Large ribosomal subunit protein uL18 (rplR), Francisella tularensis

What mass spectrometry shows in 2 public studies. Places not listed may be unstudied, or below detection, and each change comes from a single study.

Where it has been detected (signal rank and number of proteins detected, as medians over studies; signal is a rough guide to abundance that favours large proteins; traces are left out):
- cultured cells [#100 of 1300 (1 study)]

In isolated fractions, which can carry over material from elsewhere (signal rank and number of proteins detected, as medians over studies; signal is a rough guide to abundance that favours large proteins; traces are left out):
- cultured cells, membranes [#56 of 1100 (1 study)]

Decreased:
- membrane-enriched fraction of Francisella tularensis subsp. novicida U112 cultures; lpxD1 null mutant vs wild type, both at 18 °C: 1.7-fold (n=3)
- membrane-enriched fraction of Francisella tularensis subsp. novicida U112 cultures; lpxD1 null mutant vs wild type, both at 21 °C: 1.9-fold (n=3)